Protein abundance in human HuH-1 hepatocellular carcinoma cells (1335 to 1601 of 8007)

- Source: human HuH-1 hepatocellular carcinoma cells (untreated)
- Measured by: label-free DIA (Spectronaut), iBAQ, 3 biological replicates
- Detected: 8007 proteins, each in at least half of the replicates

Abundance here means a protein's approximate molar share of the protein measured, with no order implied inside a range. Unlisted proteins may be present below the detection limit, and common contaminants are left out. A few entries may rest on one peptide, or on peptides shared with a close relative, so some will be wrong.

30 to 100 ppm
{"gene": "ACBD3", "name": "Golgi resident protein GCP60"}
{"gene": "ACIN1", "name": "Apoptotic chromatin condensation inducer in the nucleus"}
{"gene": "ACO2", "name": "Aconitate hydratase, mitochondrial"}
{"gene": "ACSL1", "name": "Long-chain-fatty-acid--CoA ligase 1"}
{"gene": "ACTR1B", "name": "Beta-centractin"}
{"gene": "ADH6", "name": "Alcohol dehydrogenase 6"}
{"gene": "ADK", "name": "Adenosine kinase"}
{"gene": "AFG3L2", "name": "Mitochondrial inner membrane m-AAA protease component AFG3L2"}
{"gene": "AGK", "name": "Acylglycerol kinase, mitochondrial"}
{"gene": "AKR7A3", "name": "Aldo-keto reductase family 7 member A3"}
{"gene": "ALDH1B1", "name": "Aldehyde dehydrogenase X, mitochondrial"}
{"gene": "ALDH4A1", "name": "Delta-1-pyrroline-5-carboxylate dehydrogenase, mitochondrial"}
{"gene": "AP2A1", "name": "AP-2 complex subunit alpha-1"}
{"gene": "ARF5", "name": "ADP-ribosylation factor 5"}
{"gene": "ARFGAP1", "name": "ADP-ribosylation factor GTPase-activating protein 1"}
{"gene": "ARHGAP1", "name": "Rho GTPase-activating protein 1"}
{"gene": "ARL8A", "name": "ADP-ribosylation factor-like protein 8A"}
{"gene": "ARPC5L", "name": "Actin-related protein 2/3 complex subunit 5-like protein"}
{"gene": "ATL3", "name": "Atlastin-3"}
{"gene": "ATP6V0D1", "name": "V-type proton ATPase subunit d 1"}
{"gene": "ATXN2L", "name": "Ataxin-2-like protein"}
{"gene": "BAG3", "name": "BAG family molecular chaperone regulator 3"}
{"gene": "BAG6", "name": "Large proline-rich protein BAG6"}
{"gene": "BAX", "name": "Apoptosis regulator BAX"}
{"gene": "BCAT2", "name": "Branched-chain-amino-acid aminotransferase, mitochondrial"}
{"gene": "BRD3", "name": "Bromodomain-containing protein 3"}
{"gene": "BRIX1", "name": "Ribosome biogenesis protein BRX1 homolog"}
{"gene": "BUD31", "name": "Protein BUD31 homolog"}
{"gene": "C11orf98", "name": "Uncharacterized protein C11orf98"}
{"gene": "CAST", "name": "Calpastatin"}
{"gene": "CBS", "name": "Cystathionine beta-synthase"}
{"gene": "CCAR1", "name": "Cell division cycle and apoptosis regulator protein 1"}
{"gene": "CCDC47", "name": "PAT complex subunit CCDC47"}
{"gene": "CD2AP", "name": "CD2-associated protein"}
{"gene": "CD36", "name": "Platelet glycoprotein 4"}
{"gene": "CDK2", "name": "Cyclin-dependent kinase 2"}
{"gene": "CELF1", "name": "CUGBP Elav-like family member 1"}
{"gene": "CERS2", "name": "Ceramide synthase 2"}
{"gene": "CHLSN", "name": "Protein cholesin"}
{"gene": "CHMP1A", "name": "Charged multivesicular body protein 1a"}
{"gene": "CHMP1B", "name": "Charged multivesicular body protein 1b"}
{"gene": "CKS2", "name": "Cyclin-dependent kinases regulatory subunit 2"}
{"gene": "CLINT1", "name": "Clathrin interactor 1"}
{"gene": "CLPX", "name": "ATP-dependent clpX-like chaperone, mitochondrial"}
{"gene": "CNBP", "name": "CCHC-type zinc finger nucleic acid binding protein"}
{"gene": "COPS2", "name": "COP9 signalosome complex subunit 2"}
{"gene": "COQ6", "name": "Ubiquinone biosynthesis monooxygenase COQ6, mitochondrial"}
{"gene": "CPOX", "name": "Oxygen-dependent coproporphyrinogen-III oxidase, mitochondrial"}
{"gene": "CPPED1", "name": "Serine/threonine-protein phosphatase CPPED1"}
{"gene": "CPSF7", "name": "Cleavage and polyadenylation specificity factor subunit 7"}
{"gene": "CSNK2A2", "name": "Casein kinase II subunit alpha'"}
{"gene": "CTNNB1", "name": "Catenin beta-1"}
{"gene": "CTSA", "name": "Lysosomal protective protein"}
{"gene": "CTSL", "name": "Procathepsin L"}
{"gene": "CYB5B", "name": "Cytochrome b5 type B"}
{"gene": "DAP3", "name": "Small ribosomal subunit protein mS29"}
{"gene": "DBN1", "name": "Drebrin"}
{"gene": "DBNL", "name": "Drebrin-like protein"}
{"gene": "DCPS", "name": "m7GpppX diphosphatase"}
{"gene": "DCTN1", "name": "Dynactin subunit 1"}
{"gene": "DCXR", "name": "L-xylulose reductase"}
{"gene": "DDAH2", "name": "Putative hydrolase DDAH2"}
{"gene": "DDX42", "name": "ATP-dependent RNA helicase DDX42"}
{"gene": "DFFA", "name": "DNA fragmentation factor subunit alpha"}
{"gene": "DHRS7", "name": "Dehydrogenase/reductase SDR family member 7"}
{"gene": "DHX30", "name": "ATP-dependent RNA helicase DHX30"}
{"gene": "DNAJA3", "name": "DnaJ homolog subfamily A member 3, mitochondrial"}
{"gene": "DNAJB11", "name": "DnaJ homolog subfamily B member 11"}
{"gene": "DNAJC11", "name": "DnaJ homolog subfamily C member 11"}
{"gene": "DNPEP", "name": "Aspartyl aminopeptidase"}
{"gene": "DPP3", "name": "Dipeptidyl peptidase 3"}
{"gene": "DRG2", "name": "Developmentally-regulated GTP-binding protein 2"}
{"gene": "EDC4", "name": "Enhancer of mRNA-decapping protein 4"}
{"gene": "EHD1", "name": "EH domain-containing protein 1"}
{"gene": "EIF1AD", "name": "Probable RNA-binding protein EIF1AD"}
{"gene": "EIF2AK2", "name": "Interferon-induced, double-stranded RNA-activated protein kinase"}
{"gene": "EMC7", "name": "Endoplasmic reticulum membrane protein complex subunit 7"}
{"gene": "EMG1", "name": "Ribosomal RNA small subunit methyltransferase NEP1"}
{"gene": "ENAH", "name": "Protein enabled homolog"}
{"gene": "ENY2", "name": "Transcription and mRNA export factor ENY2"}
{"gene": "EPS8L3", "name": "Epidermal growth factor receptor kinase substrate 8-like protein 3"}
{"gene": "ERLIN2", "name": "Erlin-2"}
{"gene": "EXOSC1", "name": "Exosome complex component CSL4"}
{"gene": "FKBP11", "name": "Peptidyl-prolyl cis-trans isomerase FKBP11"}
{"gene": "FN1", "name": "Fibronectin"}
{"gene": "FN3K", "name": "Fructosamine-3-kinase"}
{"gene": "FXR1", "name": "RNA-binding protein FXR1"}
{"gene": "FXR2", "name": "RNA-binding protein FXR2"}
{"gene": "GALM", "name": "Galactose mutarotase"}
{"gene": "GATD1", "name": "Glutamine amidotransferase-like class 1 domain-containing protein 1"}
{"gene": "GCA", "name": "Grancalcin"}
{"gene": "GDA", "name": "Guanine deaminase"}
{"gene": "GDI1", "name": "Rab GDP dissociation inhibitor alpha"}
{"gene": "GHITM", "name": "Growth hormone-inducible transmembrane protein"}
{"gene": "GMPPA", "name": "Mannose-1-phosphate guanylyltransferase regulatory subunit alpha"}
{"gene": "GNAI1", "name": "Guanine nucleotide-binding protein G(i) subunit alpha-1"}
{"gene": "GNAS", "name": "Guanine nucleotide-binding protein G(s) subunit alpha isoforms short"}
{"gene": "GNS", "name": "N-acetylglucosamine-6-sulfatase"}
{"gene": "GORASP2", "name": "Golgi reassembly-stacking protein 2"}
{"gene": "GPD2", "name": "Glycerol-3-phosphate dehydrogenase, mitochondrial"}
{"gene": "GSTA4", "name": "Glutathione S-transferase A4"}
{"gene": "GSTM2", "name": "Glutathione S-transferase Mu 2"}
{"gene": "GTF2F2", "name": "General transcription factor IIF subunit 2"}
{"gene": "HAT1", "name": "Histone acetyltransferase type B catalytic subunit"}
{"gene": "HCFC1", "name": "Host cell factor 1"}
{"gene": "HDHD3", "name": "Haloacid dehalogenase-like hydrolase domain-containing protein 3"}
{"gene": "HEBP2", "name": "Heme-binding protein 2"}
{"gene": "HEXIM1", "name": "Protein HEXIM1"}
{"gene": "HIBCH", "name": "3-hydroxyisobutyryl-CoA hydrolase, mitochondrial"}
{"gene": "HLA-A", "name": "HLA class I histocompatibility antigen, A alpha chain"}
{"gene": "HMOX2", "name": "Heme oxygenase 2"}
{"gene": "HNRNPH2", "name": "Heterogeneous nuclear ribonucleoprotein H2"}
{"gene": "HPDL", "name": "4-hydroxyphenylpyruvate dioxygenase-like protein"}
{"gene": "HSPBP1", "name": "Hsp70-binding protein 1"}
{"gene": "IDH3B", "name": "Isocitrate dehydrogenase [NAD] subunit beta, mitochondrial"}
{"gene": "IGBP1", "name": "Immunoglobulin-binding protein 1"}
{"gene": "IK", "name": "Protein Red"}
{"gene": "ILK", "name": "Scaffold protein ILK"}
{"gene": "IMPDH1", "name": "Inosine-5'-monophosphate dehydrogenase 1"}
{"gene": "ISOC2", "name": "Isochorismatase domain-containing protein 2"}
{"gene": "IVD", "name": "Isovaleryl-CoA dehydrogenase, mitochondrial"}
{"gene": "JMJD6", "name": "Bifunctional arginine demethylase and lysyl-hydroxylase JMJD6"}
{"gene": "KPNA4", "name": "Importin subunit alpha-3"}
{"gene": "LARP1", "name": "La-related protein 1"}
{"gene": "LSM2", "name": "U6 snRNA-associated Sm-like protein LSm2"}
{"gene": "LSM7", "name": "U6 snRNA-associated Sm-like protein LSm7"}
{"gene": "LSM8", "name": "U6 snRNA-associated Sm-like protein LSm8"}
{"gene": "LUC7L", "name": "Putative RNA-binding protein Luc7-like 1"}
{"gene": "MAT1A", "name": "S-adenosylmethionine synthase isoform type-1"}
{"gene": "MCTS1", "name": "Malignant T-cell-amplified sequence 1"}
{"gene": "MRPL16", "name": "Large ribosomal subunit protein uL16m"}
{"gene": "MRPL23", "name": "Large ribosomal subunit protein uL23m"}
{"gene": "MRPL28", "name": "Large ribosomal subunit protein bL28m"}
{"gene": "MRPL37", "name": "Large ribosomal subunit protein mL37"}
{"gene": "MRPL38", "name": "Large ribosomal subunit protein mL38"}
{"gene": "MRPL4", "name": "Large ribosomal subunit protein uL4m"}
{"gene": "MRPL45", "name": "Large ribosomal subunit protein mL45"}
{"gene": "MRPL47", "name": "Large ribosomal subunit protein uL29m"}
{"gene": "MRPL49", "name": "Large ribosomal subunit protein mL49"}
{"gene": "MRPL50", "name": "Large ribosomal subunit protein mL50"}
{"gene": "MRPL54", "name": "Large ribosomal subunit protein mL54"}
{"gene": "MRPS17", "name": "Small ribosomal subunit protein uS17m"}
{"gene": "MRPS18A", "name": "Large ribosomal subunit protein mL66"}
{"gene": "MRPS21", "name": "Small ribosomal subunit protein bS21m"}
{"gene": "MRPS27", "name": "Small ribosomal subunit protein mS27"}
{"gene": "MRPS6", "name": "Small ribosomal subunit protein bS6m"}
{"gene": "MRRF", "name": "Ribosome-recycling factor, mitochondrial"}
{"gene": "MTAP", "name": "S-methyl-5'-thioadenosine phosphorylase"}
{"gene": "MTPN", "name": "Myotrophin"}
{"gene": "MTREX", "name": "Exosome RNA helicase MTR4"}
{"gene": "MVD", "name": "Diphosphomevalonate decarboxylase"}
{"gene": "MYO6", "name": "Unconventional myosin-VI"}
{"gene": "NASP", "name": "Nuclear autoantigenic sperm protein"}
{"gene": "NCBP2", "name": "Nuclear cap-binding protein subunit 2"}
{"gene": "NDUFA6", "name": "NADH dehydrogenase [ubiquinone] 1 alpha subcomplex subunit 6"}
{"gene": "NDUFA9", "name": "NADH dehydrogenase [ubiquinone] 1 alpha subcomplex subunit 9, mitochondrial"}
{"gene": "NDUFB9", "name": "NADH dehydrogenase [ubiquinone] 1 beta subcomplex subunit 9"}
{"gene": "NDUFS1", "name": "NADH-ubiquinone oxidoreductase 75 kDa subunit, mitochondrial"}
{"gene": "NDUFS8", "name": "NADH dehydrogenase [ubiquinone] iron-sulfur protein 8, mitochondrial"}
{"gene": "NELFE", "name": "Negative elongation factor E"}
{"gene": "NOL7", "name": "U3 small nucleolar RNA-associated protein NOL7"}
{"gene": "NSA2", "name": "Ribosome biogenesis protein NSA2 homolog"}
{"gene": "NT5C3A", "name": "Cytosolic 5'-nucleotidase 3A"}
{"gene": "NUP35", "name": "Nucleoporin NUP35"}
{"gene": "OAT", "name": "Ornithine aminotransferase, mitochondrial"}
{"gene": "OGDH", "name": "2-oxoglutarate dehydrogenase complex component E1"}
{"gene": "OGG1", "name": "N-glycosylase/DNA lyase"}
{"gene": "ORMDL2", "name": "ORM1-like protein 2"}
{"gene": "PACSIN2", "name": "Protein kinase C and casein kinase substrate in neurons protein 2"}
{"gene": "PAK1", "name": "Serine/threonine-protein kinase PAK 1"}
{"gene": "PALS2", "name": "Protein PALS2"}
{"gene": "PCK2", "name": "Phosphoenolpyruvate carboxykinase [GTP], mitochondrial"}
{"gene": "PCLAF", "name": "PCNA-associated factor"}
{"gene": "PDCD10", "name": "Programmed cell death protein 10"}
{"gene": "PFDN1", "name": "Prefoldin subunit 1"}
{"gene": "PGAM5", "name": "Serine/threonine-protein phosphatase PGAM5, mitochondrial"}
{"gene": "PHLDA1", "name": "Pleckstrin homology-like domain family A member 1"}
{"gene": "PIN1", "name": "Peptidyl-prolyl cis-trans isomerase NIMA-interacting 1"}
{"gene": "PLPBP", "name": "Pyridoxal phosphate homeostasis protein"}
{"gene": "PNPT1", "name": "Polyribonucleotide nucleotidyltransferase 1, mitochondrial"}
{"gene": "POLR2K", "name": "DNA-directed RNA polymerases I, II, and III subunit RPABC4"}
{"gene": "POLR2L", "name": "DNA-directed RNA polymerases I, II, and III subunit RPABC5"}
{"gene": "PON2", "name": "Serum paraoxonase/arylesterase 2"}
{"gene": "PPA2", "name": "Inorganic pyrophosphatase 2, mitochondrial"}
{"gene": "PPCS", "name": "Phosphopantothenate--cysteine ligase"}
{"gene": "PPP1R12A", "name": "Protein phosphatase 1 regulatory subunit 12A"}
{"gene": "PPP1R2", "name": "Protein phosphatase inhibitor 2"}
{"gene": "PPT1", "name": "Palmitoyl-protein thioesterase 1"}
{"gene": "PRPF6", "name": "Pre-mRNA-processing factor 6"}
{"gene": "PRPSAP2", "name": "Phosphoribosyl pyrophosphate synthase-associated protein 2"}
{"gene": "PRRC1", "name": "Protein PRRC1"}
{"gene": "PSMG1", "name": "Proteasome assembly chaperone 1"}
{"gene": "PTGES2", "name": "Prostaglandin E synthase 2"}
{"gene": "PTMS", "name": "Parathymosin"}
{"gene": "PTPN1", "name": "Tyrosine-protein phosphatase non-receptor type 1"}
{"gene": "PTRHD1", "name": "Putative peptidyl-tRNA hydrolase PTRHD1"}
{"gene": "PURA", "name": "Transcriptional activator protein Pur-alpha"}
{"gene": "PUS7", "name": "Pseudouridylate synthase 7 homolog"}
{"gene": "PYGB", "name": "Glycogen phosphorylase, brain form"}
{"gene": "QDPR", "name": "Dihydropteridine reductase"}
{"gene": "RAB1A", "name": "Ras-related protein Rab-1A"}
{"gene": "RAMAC", "name": "RNA guanine-N7 methyltransferase activating subunit"}
{"gene": "RCC1L", "name": "RCC1-like G exchanging factor-like protein"}
{"gene": "RCN1", "name": "Reticulocalbin-1"}
{"gene": "RELA", "name": "Transcription factor p65"}
{"gene": "RER1", "name": "Protein RER1"}
{"gene": "RFC5", "name": "Replication factor C subunit 5"}
{"gene": "RIC8A", "name": "Chaperone Ric-8A"}
{"gene": "ROBO1", "name": "Roundabout homolog 1"}
{"gene": "ROMO1", "name": "Reactive oxygen species modulator 1"}
{"gene": "RPA1", "name": "Replication protein A 70 kDa DNA-binding subunit"}
{"gene": "RPA2", "name": "Replication protein A 32 kDa subunit"}
{"gene": "RPL7L1", "name": "Ribosomal protein uL30-like"}
{"gene": "RPS27A", "name": "Ubiquitin-ribosomal protein eS31 fusion protein"}
{"gene": "RPS6KA3", "name": "Ribosomal protein S6 kinase alpha-3"}
{"gene": "RRM1", "name": "Ribonucleoside-diphosphate reductase large subunit"}
{"gene": "RRM2", "name": "Ribonucleoside-diphosphate reductase subunit M2"}
{"gene": "RTCA", "name": "RNA 3'-terminal phosphate cyclase"}
{"gene": "SARS2", "name": "Serine--tRNA ligase, mitochondrial"}
{"gene": "SDHA", "name": "Succinate dehydrogenase [ubiquinone] flavoprotein subunit, mitochondrial"}
{"gene": "SEC13", "name": "Protein SEC13 homolog"}
{"gene": "SEC23IP", "name": "SEC23-interacting protein"}
{"gene": "SELENBP1", "name": "Methanethiol oxidase"}
{"gene": "SGTA", "name": "Small glutamine-rich tetratricopeptide repeat-containing protein alpha"}
{"gene": "SIGMAR1", "name": "Sigma non-opioid intracellular receptor 1"}
{"gene": "SLC25A24", "name": "Mitochondrial adenyl nucleotide antiporter SLC25A24"}
{"gene": "SLC25A4", "name": "ADP/ATP translocase 1"}
{"gene": "SMARCA5", "name": "SWI/SNF-related matrix-associated actin-dependent regulator of chromatin subfamily A member 5"}
{"gene": "SMC2", "name": "Structural maintenance of chromosomes protein 2"}
{"gene": "SMS", "name": "Spermine synthase"}
{"gene": "SMU1", "name": "WD40 repeat-containing protein SMU1"}
{"gene": "SNRPB2", "name": "U2 small nuclear ribonucleoprotein B''"}
{"gene": "SNX5", "name": "Sorting nexin-5"}
{"gene": "SPCS2", "name": "Signal peptidase complex subunit 2"}
{"gene": "SRP54", "name": "Signal recognition particle subunit SRP54"}
{"gene": "SRP72", "name": "Signal recognition particle subunit SRP72"}
{"gene": "STUB1", "name": "E3 ubiquitin-protein ligase CHIP"}
{"gene": "TACO1", "name": "Translational activator of cytochrome c oxidase 1"}
{"gene": "TGFBR2", "name": "TGF-beta receptor type-2"}
{"gene": "THOC3", "name": "THO complex subunit 3"}
{"gene": "THOP1", "name": "Thimet oligopeptidase"}
{"gene": "THYN1", "name": "Thymocyte nuclear protein 1"}
{"gene": "TIAL1", "name": "Nucleolysin TIAR"}
{"gene": "TIMM10", "name": "Mitochondrial import inner membrane translocase subunit Tim10"}
{"gene": "TMED5", "name": "Transmembrane emp24 domain-containing protein 5"}
{"gene": "TMED9", "name": "Transmembrane emp24 domain-containing protein 9"}
{"gene": "TMEM128", "name": "Transmembrane protein 128"}
{"gene": "TMEM258", "name": "Dolichyl-diphosphooligosaccharide--protein glycosyltransferase subunit TMEM258"}
{"gene": "TMEM43", "name": "Transmembrane protein 43"}
{"gene": "TMT1A", "name": "Thiol S-methyltransferase TMT1A"}
{"gene": "TMX2", "name": "Thioredoxin-related transmembrane protein 2"}
{"gene": "TTC9C", "name": "Tetratricopeptide repeat protein 9C"}
{"gene": "TUBA1C", "name": "Tubulin alpha-1C chain"}
{"gene": "TWF1", "name": "Twinfilin-1"}
{"gene": "UBE2V2", "name": "Ubiquitin-conjugating enzyme E2 variant 2"}
{"gene": "UBE2Z", "name": "Ubiquitin-conjugating enzyme E2 Z"}
{"gene": "UBL5", "name": "Ubiquitin-like protein 5"}
{"gene": "UBQLN1", "name": "Ubiquilin-1"}
{"gene": "UBTF", "name": "Nucleolar transcription factor 1"}
{"gene": "UCHL3", "name": "Ubiquitin carboxyl-terminal hydrolase isozyme L3"}
{"gene": "USP10", "name": "Ubiquitin carboxyl-terminal hydrolase 10"}
{"gene": "UTP18", "name": "U3 small nucleolar RNA-associated protein 18 homolog"}
{"gene": "VSNL1", "name": "Visinin-like protein 1"}
{"gene": "WARS1", "name": "Tryptophan--tRNA ligase, cytoplasmic"}
{"gene": "WBP11", "name": "WW domain-binding protein 11"}
{"gene": "XPNPEP1", "name": "Xaa-Pro aminopeptidase 1"}
{"gene": "ZNF207", "name": "BUB3-interacting and GLEBS motif-containing protein ZNF207"}